**Molybdopterin synthase catalytic subunit (MOCS2) in Homo sapiens [O96007] (entries 1 to 178 of 356)**

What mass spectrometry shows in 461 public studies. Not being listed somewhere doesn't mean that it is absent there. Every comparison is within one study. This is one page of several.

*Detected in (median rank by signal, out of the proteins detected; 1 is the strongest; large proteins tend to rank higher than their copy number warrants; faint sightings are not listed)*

urine [#670 of 2100 (4 studies, 410 to 1600)]
saliva [#550 of 1000 (1 study)]
heart left ventricle [#1300 of 5500 (3 studies, 610 to 3400)]
exocrine pancreas [#1300 of 5800 (2 studies, 700 to 1900)]
pancreatic islets [#1500 of 6900 (1 study)]
OV81.2 cells [#1600 of 7200 (1 study)]
lens [#580 of 980 (1 study)]
right ventricle myocardium [#960 of 2600 (1 study)]
left ventricle myocardium [#1100 of 2700 (1 study)]
medulla oblongata [#1300 of 2900 (1 study)]
EA.hy926 cells [#2200 of 7900 (2 studies, 1900 to 2500)]
brain [#1900 of 5100 (3 studies, 1700 to 3300)]
soleus muscle [#2000 of 5800 (1 study)]
sperm [#1900 of 5000 (3 studies, 1300 to 3400)]
MelJuSo cells [#2200 of 6700 (1 study)]
iPSC-derived dopaminergic neurons [#2600 of 8800 (1 study)]
semen [#1200 of 1800 (1 study)]
2-cell embryo [#2300 of 6100 (1 study)]
myocardium [#2300 of 6000 (1 study)]
testis [#1300 of 2000 (1 study)]
A375R cells [#2300 of 5600 (1 study)]
pancreatic cancer cells [#2400 of 6300 (1 study)]
SW1463 cells [#2900 of 8600 (1 study)]
skin organoid epidermis [#2600 of 7100 (1 study)]
dermal fibroblasts [#2400 of 5800 (5 studies, 2200 to 3000)]
foreskin fibroblasts [#2700 of 7200 (1 study)]
U251 cells [#2600 of 6600 (2 studies, 2100 to 3100)]
BJ-5ta cells [#2600 of 6400 (1 study)]
temporal lobe [#2000 of 3800 (1 study)]
Hs 578T cells [#2400 of 5500 (1 study)]
OE33 cells [#2000 of 3700 (1 study)]
left ventricle [#2500 of 5600 (4 studies, 1500 to 2900)]
germinal vesicle oocytes [#2600 of 6000 (1 study)]
cultured adipocytes [#2600 of 6000 (1 study)]
SCaBER cells [#2500 of 5400 (1 study)]
hippocampus [#2100 of 4100 (1 study)]
placenta barrier model [#2800 of 7000 (1 study)]
IMR-90 cells [#2900 of 7500 (1 study)]
MCF-7 cells [#2800 of 6700 (14 studies, middle half 2100 to 4200)]
DAOY cells [#2600 of 5900 (2 studies, 1100 to 4100)]
hepatocytes [#2100 of 3700 (4 studies, 1600 to 2500)]
DU145 cells [#2700 of 6200 (2 studies, 1700 to 3700)]
SK-N-BE(2) cells [#3000 of 7600 (1 study)]
adrenal gland [#2700 of 6300 (3 studies, 2300 to 2900)]
HFF-1 cells [#2800 of 6500 (2 studies, 2400 to 3200)]
lymphoma cell lines [#3300 of 9100 (1 study)]
liver [#2600 of 5700 (6 studies, 1700 to 3500)]
HEK293T cells [#2900 of 6700 (22 studies, middle half 2300 to 3900)]
Jurkat cells [#2900 of 6500 (15 studies, middle half 2000 to 3100)]
JHOC-5 cells [#3000 of 6900 (2 studies, 2700 to 3200)]
LNCaP AI cells [#2900 of 6700 (1 study)]
head and neck squamous cell carcinoma tumor [#3400 of 9200 (1 study)]
RERF-LC-KJ cells [#2000 of 3300 (1 study)]
OVCAR-8 cells [#2900 of 6300 (2 studies, 2500 to 3200)]
MD55A3 cells [#3200 of 7700 (1 study)]
substantia nigra [#2600 of 5200 (1 study)]
cholangiocytes [#3200 of 7500 (1 study)]
SUM159PT cells [#2900 of 6400 (3 studies, 2500 to 4200)]
U2OS cells [#3000 of 6700 (12 studies, middle half 2600 to 3900)]
hTERT RPE-1 cells [#3300 of 7800 (2 studies, 3000 to 3600)]
LPS141 cells [#3400 of 8200 (1 study)]
kidney cortex [#3000 of 6200 (1 study)]
umbilical vein endothelial cells [#3000 of 6200 (2 studies, 2100 to 3900)]
PC-3 cells [#3300 of 7500 (5 studies, 2600 to 5200)]
GAMG cells [#3200 of 7000 (2 studies, 2900 to 3500)]
SQ20B cells [#2200 of 3200 (1 study)]
LNCaP cells [#3300 of 7400 (2 studies, 2800 to 3800)]
frontal cortex [#2800 of 5300 (2 studies, 2400 to 3200)]
skeletal muscle [#2600 of 4700 (3 studies, 2600 to 3500)]
HAP1 cells [#3300 of 7100 (7 studies, 2300 to 4800)]
dental pulp stem cells [#2600 of 4400 (1 study)]
kidney tubulointerstitium [#3200 of 6800 (1 study)]
A549 cells [#3400 of 7500 (13 studies, middle half 3200 to 3900)]
A549 cells (Homo sapiens with Influenza A virus) [#3300 of 7300 (2 studies, 3200 to 3500)]
OV231 cells [#3300 of 7200 (1 study)]
OKF6/TERT1 cells [#2500 of 4100 (1 study)]
T47D cells [#3200 of 6400 (2 studies, 2500 to 3800)]
prostate cancer cells [#3600 of 8400 (2 studies, 2200 to 5000)]
Huh7 cells [#3600 of 8200 (5 studies, 2300 to 4800)]
HGEK-16 gingival keratinocytes (Homo sapiens with Aggregatibacter aphrophilus with Aggregatibacter actinomycetemcomitans) [#2300 of 3300 (1 study)]
HT-29 cells [#3800 of 9100 (3 studies, 3400 to 4000)]
cancer-associated fibroblasts [#3300 of 6700 (2 studies, 2300 to 4200)]
Panc-1 cells [#3400 of 7200 (4 studies, 2000 to 3700)]
H441 cells [#3500 of 7700 (2 studies, 3000 to 4100)]
HEK293A cells [#2700 of 4400 (1 study)]
fibroblasts [#3100 of 6000 (2 studies, 2300 to 4000)]
keratinocytes [#2600 of 4200 (1 study)]
pancreatic duct-like organoids [#2500 of 3900 (1 study)]
LGG275 astrocytoma cells [#3000 of 5300 (1 study)]
OVCAR-3 cells [#3800 of 8700 (2 studies, 3700 to 3800)]
colorectal adenoma [#3200 of 6300 (2 studies)]
AC16 cells [#3300 of 6500 (2 studies, 2300 to 4200)]
cultured breast cell line [#3400 of 6900 (1 study)]
kidney [#2700 of 4500 (1 study)]
SaOS-2 cells [#3000 of 5400 (2 studies, 2000 to 4000)]
SK-MEL-147 cells [#3700 of 8000 (1 study)]
BLM cells [#3600 of 7700 (1 study)]
colorectal tumor [#3700 of 8000 (2 studies, 1900 to 5500)]
cancer cell lines [#3500 of 6900 (2 studies, 2600 to 4300)]
HepG2 cells [#3600 of 7700 (9 studies, middle half 3200 to 4800)]
parietal cortex [#2500 of 3700 (1 study)]
SK-OV-3 cells [#2900 of 4900 (2 studies, 2500 to 3300)]
AGS cells [#3000 of 5300 (3 studies, 3000 to 3900)]
WM239A cells [#3500 of 7200 (1 study)]
fibroblasts (Homo sapiens with human cytomegalovirus) [#3400 of 6600 (1 study)]
primary hepatocytes [#3100 of 5400 (2 studies, 2500 to 3600)]
TIG-3 cells [#3400 of 6700 (1 study)]
bone marrow stromal stem cells [#2500 of 3700 (1 study)]
brain microvascular endothelial cells [#3400 of 6500 (2 studies, 3300 to 3600)]
cerebral organoids [#3700 of 7500 (3 studies, 3000 to 4100)]
MV4-11 cells [#3900 of 8400 (2 studies, 2600 to 5100)]
HCT116 cells [#3600 of 7400 (9 studies, middle half 3300 to 4700)]
U-87 MG cells [#3800 of 7900 (2 studies, 3400 to 4100)]
pancreatic stellate cells [#2800 of 4200 (1 study)]
liver spheroids [#3300 of 5900 (1 study)]
patient-derived glioblastoma cells [#2700 of 4100 (1 study)]
HMy2.C1R cells [#3700 of 7700 (1 study)]
LM2 cells [#3700 of 7400 (1 study)]
granulosa cells [#3100 of 5200 (2 studies, 2900 to 3200)]
medulloblastoma [#3900 of 8200 (1 study)]
HMC3 cells [#3900 of 8100 (2 studies, 2800 to 5000)]
medulloblastoma tumor [#4000 of 8300 (1 study)]
HUVEC [#3900 of 7900 (2 studies, 3600 to 4100)]
blastocyst [#3300 of 5800 (1 study)]
LX-2 cells [#3700 of 7300 (2 studies, 3300 to 4200)]
ES-2 cells [#3000 of 4800 (1 study)]
right atrial appendage [#2800 of 3900 (1 study)]
high-grade glioma [#3000 of 4600 (1 study)]
BT-549 cells [#3800 of 7200 (2 studies, 2800 to 4700)]
HEK293 cells [#3700 of 7200 (23 studies, middle half 3100 to 4200)]
A375 cells [#3500 of 6200 (10 studies, middle half 2900 to 3900)]
left atrium [#3200 of 5300 (1 study)]
A1847 cells [#2900 of 4400 (1 study)]
Flp-In 293 cells [#3900 of 7700 (1 study)]
MDA-MB-231 cells [#3500 of 6400 (13 studies, middle half 2700 to 4200)]
SKOV3-IP1 cells [#3600 of 6300 (1 study)]
HUVEC-CS cells [#3500 of 5900 (1 study)]
RPMI-8226 cells [#3600 of 6200 (2 studies, 3200 to 3900)]
K562 cells [#3700 of 6500 (18 studies, middle half 2800 to 4500)]
A549-ACE2 cells (Homo sapiens with Severe acute respiratory syndrome coronavirus 2) [#3400 of 5700 (2 studies, 3200 to 3700)]
A549 cells (Homo sapiens with Severe acute respiratory syndrome coronavirus 2) [#3100 of 4500 (1 study)]
A673 cells [#3600 of 6300 (1 study)]
1BR3-hTERT cells [#3900 of 7400 (1 study)]
RKO cells [#3800 of 7000 (3 studies, 2900 to 4800)]
AsPC-1 cells [#3800 of 6700 (1 study)]
HFFF-TERT fibroblasts (Homo sapiens with human cytomegalovirus) [#3900 of 7300 (1 study)]
jejunal mucosa [#3700 of 6400 (1 study)]
Calu-3 cells (Homo sapiens with Severe acute respiratory syndrome coronavirus 2) [#4000 of 7400 (3 studies, 3700 to 4800)]
right atrium [#3400 of 5300 (1 study)]
mesenchymal stem cells [#4000 of 7500 (1 study)]
LS174T cells [#3600 of 6000 (1 study)]
fibroblasts (Homo sapiens with Murine respirovirus) [#4000 of 7300 (1 study)]
MOLT-4 cells [#3700 of 6100 (1 study)]
dentate gyrus [#3300 of 4900 (1 study)]
PEO1 cells [#3700 of 6300 (1 study)]
EBC-1 cells [#3900 of 7100 (1 study)]
VL-17A cells [#3700 of 6100 (1 study)]
T24 cells [#3600 of 5700 (3 studies, 1500 to 3900)]
SW480 cells [#4300 of 8500 (3 studies, 3500 to 5600)]
choroid plexus organoids [#3700 of 6300 (1 study)]
KURAMOCHI cells [#3400 of 5100 (1 study)]
DLD-1 cells [#4500 of 8900 (3 studies, 3300 to 4900)]
A549-ACE2 cells [#3600 of 5700 (2 studies, 3300 to 3900)]
white matter [#3400 of 5200 (2 studies, 2200 to 4700)]
A549 cells (Homo sapiens with Influenza B virus) [#3500 of 5300 (1 study)]
differentiated neural progenitor cells [#3700 of 5900 (1 study)]
articular chondrocytes [#4100 of 7200 (1 study)]
Ramos cells [#4000 of 6800 (1 study)]
A2780 cells [#4200 of 7600 (2 studies, 3400 to 4900)]
colon organoids [#4100 of 7500 (1 study)]
iPSC-derived neurons [#4200 of 7500 (2 studies, 3300 to 5000)]
HFFF-TERT fibroblasts [#4000 of 6900 (2 studies, 2400 to 5600)]
22Rv1 cells [#3600 of 5400 (2 studies, 3100 to 4000)]
HEK293 Flp-In cells [#4500 of 8400 (1 study)]
EGI-1 cells [#3700 of 5800 (1 study)]
HFFF-TERT fibroblasts (Homo sapiens with Vaccinia virus) [#4100 of 6900 (2 studies, 2500 to 5600)]
induced neurons [#4300 of 7800 (2 studies, 3000 to 5700)]
SW620 cells [#4400 of 7900 (1 study)]